Dexamethasone effect on the proteome of cultured rat liver sinusoidal endothelial cells at 24 h

Rat liver sinusoidal endothelial cells lose their specialised phenotype quickly in culture and shift towards an inflammatory, activated state. Cells isolated from male Sprague Dawley rats were grown on collagen in serum-free medium at low oxygen for 24 h with or without the synthetic glucocorticoid dexamethasone, which acts through the glucocorticoid receptor to dampen inflammatory gene expression. Each sample pooled cells from two rats.

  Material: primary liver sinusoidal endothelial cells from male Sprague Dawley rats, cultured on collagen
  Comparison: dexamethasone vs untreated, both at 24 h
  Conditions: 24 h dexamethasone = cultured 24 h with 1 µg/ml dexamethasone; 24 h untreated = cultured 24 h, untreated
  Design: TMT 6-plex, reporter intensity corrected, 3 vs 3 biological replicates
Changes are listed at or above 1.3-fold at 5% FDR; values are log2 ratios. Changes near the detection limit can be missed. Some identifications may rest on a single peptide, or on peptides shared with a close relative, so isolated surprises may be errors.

Of 3007 proteins compared, 18 were higher and 20 lower in “24 h dexamethasone” than in “24 h untreated”.

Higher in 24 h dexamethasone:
symbol	name	log2 ratio	same direction in
Mt2	Metallothionein-2	+2.6	3/3
Mt1	Metallothionein-1	+1.4	3/3
Fabp4	Fatty acid-binding protein, adipocyte	+1.3	3/3
Thbd	Thrombomodulin	+0.9	3/3
Ly6e	Lymphocyte antigen 6 family member E	+0.8	3/3
Map1b	Microtubule-associated protein 1B	+0.8	3/3
Fabp5	Fatty acid-binding protein 5	+0.8	3/3
Ugp2	UDP-glucose pyrophosphorylase 2	+0.6	3/3
Akap12	A-kinase anchor protein 12	+0.6	3/3
H6pd	Hexose-6-phosphate dehydrogenase (Glucose 1-dehydrogenase) (Predicted), isoform CRA_b	+0.6	3/3
Slc7a2	Cationic amino acid transporter 2	+0.5	3/3
LOC103691307	Fatty acid-binding protein, epidermal pseudogene	+0.5	3/3
Tagln3	Transgelin-3	+0.5	3/3
Vamp2	Vesicle-associated membrane protein 2	+0.4	3/3
Sptbn2	Spectrin beta chain, non-erythrocytic 2	+0.4	3/3
Plod2	Procollagen-lysine,2-oxoglutarate 5-dioxygenase 2	+0.4	3/3
Glrx	Glutaredoxin-1	+0.4	2/2
Fcgr2	Low affinity immunoglobulin gamma Fc region receptor II	+0.4	3/3

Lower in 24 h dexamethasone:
symbol	name	log2 ratio	same direction in
Cxcr4	C-X-C chemokine receptor type 4	-2.0	3/3
Gbp2	Guanylate-binding protein 2	-1.5	3/3
Nos2	Nitric oxide synthase, inducible	-1.3	3/3
Gbp5	Guanylate-binding protein 5	-1.3	3/3
LOC685067	Similar to guanylate-binding protein family, member 6	-1.1	3/3
Ptgs2	Prostaglandin G/H synthase 2	-0.8	3/3
Cd44	CD44 antigen	-0.7	3/3
P16391	RT1 class I histocompatibility antigen, AA alpha chain	-0.6	3/3
RGD1309362	Interferon-gamma-inducible GTPase Ifgga1 protein	-0.6	3/3
Tapbp	TAP-binding protein	-0.5	3/3
Hk2	Hexokinase-2	-0.5	3/3
Gfpt2	Glutamine--fructose-6-phosphate aminotransferase [isomerizing] 2	-0.5	3/3
MGC108823	Interferon-gamma-inducible GTPase Ifgga3 protein	-0.5	3/3
Tap1	Antigen peptide transporter 1	-0.5	3/3
RT1-A1	RT1 class I, A2	-0.5	3/3
Icam1	Intercellular adhesion molecule 1	-0.5	3/3
RT1-CE4	RT1 class I, locus CE4	-0.4	3/3
Tap2	Antigen peptide transporter 2	-0.4	3/3
Coro1a	Coronin-1A	-0.4	3/3
Rab32	RAB32, member RAS oncogene family	-0.4	3/3

Metallothioneins 1 and 2, well-known glucocorticoid targets, rise most, along with fatty acid-binding proteins 4 and 5 and thrombomodulin. Proteins falling with dexamethasone include inducible nitric oxide synthase, COX-2 (Ptgs2), ICAM-1, several interferon-inducible guanylate-binding proteins and the MHC class I antigen-processing machinery (TAP1, TAP2, tapasin), consistent with suppression of culture-induced inflammatory activation.